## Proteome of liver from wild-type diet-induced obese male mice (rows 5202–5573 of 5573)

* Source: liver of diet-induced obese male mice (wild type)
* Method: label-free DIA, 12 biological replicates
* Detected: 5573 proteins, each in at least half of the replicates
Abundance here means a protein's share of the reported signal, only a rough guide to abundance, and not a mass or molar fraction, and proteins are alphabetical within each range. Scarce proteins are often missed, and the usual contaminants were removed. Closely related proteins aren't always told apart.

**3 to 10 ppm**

* Alg9
* Atg9a
* Atxn1
* B4galt7
* Cnot10
* Cnot3
* Commd4
* Cyp46a1
* Depdc5
* Ep400
* Etv6
* Gga3
* Gna12
* Hltf
* Mtif3
* Nrbf2
* Pdzd8
* Ptpn3
* Ric8a
* Ripor1
* Rrm1
* Sin3b
* Slc22a23
* Slc30a9
* Snx19
* St7
* Tmem87a
* Triap1
* Ubqln2
* Zbtb11
* Zc3h7b
* Zfp444

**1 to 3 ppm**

* 2700097O09Rik
* 5730455P16Rik
* Aagab
* Abhd17b
* Ace
* Actl6a
* Adap1
* Ado
* AI182371
* Aig1
* Akap12
* Akt1
* Ankmy2
* Ankrd27
* Ankrd52
* Anks1b
* Aoc3
* Arap2
* Arhgap12
* Armc8
* Atp6ap1
* Atp6v0c
* Aven
* Basp1
* Bcar3
* Bcat2
* Blzf1
* Bod1l
* Bola3
* Borcs7
* Brd4
* Brk1
* Brox
* Btbd9
* Bzw2
* C4bpa
* C9orf72
* Cacna1s
* Cactin
* Cacul1
* Capn5
* Card6
* Cav2
* Cavin3
* Ccdc127
* Ccdc28a
* Ccdc43
* Cd34
* Cd59a
* Cd99l2
* Cdc123
* Cdc23
* Cdk14
* Cdk9
* Cebpb
* Ces1b
* Cgrrf1
* Chmp6
* Cmtm4
* Col5a1
* Col5a2
* Cpeb3
* Cpt1b
* Csnk1g3
* Dab2ip
* Dapk3
* Dcaf13
* Dcaf6
* Dda1
* Ddx60
* Dennd11
* Dennd6a
* Dgcr2
* Dhx58
* Dip2a
* Dlg2
* Dnajc10
* Dnttip2
* Dock4
* Dock9
* Dolpp1
* Dpysl3
* Dus1l
* Endod1
* Enpp5
* Entpd2
* Extl3
* Ezh1
* F10
* Faim
* Fhip1b
* Fibp
* Fiz1
* Fmnl2
* Frmd8
* Fuca1
* Fv1
* Fxr2
* Gabpb1
* Garem1
* Gemin6
* Gltp
* Gnl3l
* Gpm6a
* Gprasp1
* Gucy1a1
* Gxylt1
* Habp2
* Heph
* Hexim2
* Hid1
* Hook2
* Hopx
* Ikbip
* Il16
* Inpp5b
* Ipo13
* Isyna1
* Itfg2
* Itga2b
* Itga9
* Itpk1
* Jtb
* Kat8
* Kdm2a
* Kifap3
* Limch1
* Lipe
* Lmcd1
* Lpxn
* Lrrc14
* Lrsam1
* Lsm14b
* Lyst
* Lztfl1
* Madd
* Maged1
* Map1lc3a
* Mapkapk3
* Mcm7
* Mcur1
* Mdn1
* Mettl16
* Micu1
* Mmp19
* Mogat1
* Morc3
* Mrpl2
* Mrps15
* Mrps6
* Msh2
* Mt2
* Mtmr3
* Mtx3
* Mxra8
* Mycbp2
* Myo7a
* Ncoa1
* Ndel1
* Necab1
* Nek4
* Nf2
* Nom1
* Nostrin
* Nsun4
* Nt5m
* Nup35
* Oxct1
* Paqr7
* Pbdc1
* Pcid2
* Pclo
* Pdcl
* Pdpr
* Pdss2
* Pet117
* Pfdn5
* Phip
* Pik3cb
* Pip5k1a
* Pla2r1
* Plcb1
* Plcg2
* Plekhb1
* Plin4
* Podxl
* Polr2h
* Polr3e
* Ppcdc
* Ppip5k1
* Ppl
* Ppp1r14a
* Ppp1r18
* Ppp4r4
* Prex1
* Prkcb
* Prkcd
* Prkdc
* Prorp
* Prpf31
* Prr12
* Ptp4a1
* Qrsl1
* Rab33b
* Ralgps2
* Ranbp6
* Rapgef2
* Rapgef6
* Rb1cc1
* Rbbp6
* Rbck1
* Rbis
* Rbsn
* Ric1
* Ring1
* Rnpc3
* Rogdi
* Rragd
* Rrp1b
* Rrp9
* Rtn4rl2
* Saa1
* Sbf2
* Sec31b
* Serf1/Serf2
* Sfr1
* Sgsh
* Siglec1
* Sike1
* Slc12a2
* Slc12a9
* Slc20a2
* Slc22a4
* Slc23a2
* Slc35f6
* Slc43a2
* Slc6a6
* Smcr8
* Sms
* Snapin
* Snf8
* Sort1
* Sos1
* Sos2
* Sp100
* Specc1l
* Spen
* Spryd3
* Src
* Ssbp2
* Stag1
* Stk10
* Strbp
* Synm
* Szrd1
* Tab1
* Tab2
* Taf5
* Tbc1d1
* Tec
* Thbd
* Thumpd1
* Tle5
* Tmcc3
* Tmem102
* Tmem161a
* Tmub1
* Tnnc2
* Tnr
* Tomm40l
* Trappc2l
* Trmt1l
* Ttc4
* Ttpal
* Tulp4
* Txndc11
* Ube2f
* Urb2
* Usf1/Usf2
* Usp20
* Usp3
* Utp14a
* Utp4
* Vps33b
* Vps50
* Vps8
* Wdr12
* Wdr46
* Wfs1
* Yeats4

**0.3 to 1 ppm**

* Abi2
* Adam17
* Adck1
* Akap8l
* Amot
* Ampd3
* Anapc7
* Ankh
* Ap1ar
* Ccdc85c
* Cdr2l
* Clcn3
* Cnot11
* Ddx49
* Dip2b
* Eps8
* Gmpr
* H3c2
* Hk2
* Hmg20a
* Hspb6
* Irs2
* Lrch3
* Map2
* Mtrf1l
* Nelfe
* Ophn1
* Pan3
* Pank2
* Pcdhgc3
* Plxna2
* Ptgis
* Pycr2
* Rabl6
* Rapgef1
* Rps6ka5
* Samd4a
* Sdcbp
* Senp7
* Spty2d1
* Srrm1
* Stxbp5
* Tbc1d10b
* Tma16
* Trio
* Wdr47
* Zkscan1

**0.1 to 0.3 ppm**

* Cops7b
* Fstl1

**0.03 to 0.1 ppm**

* Mybpc1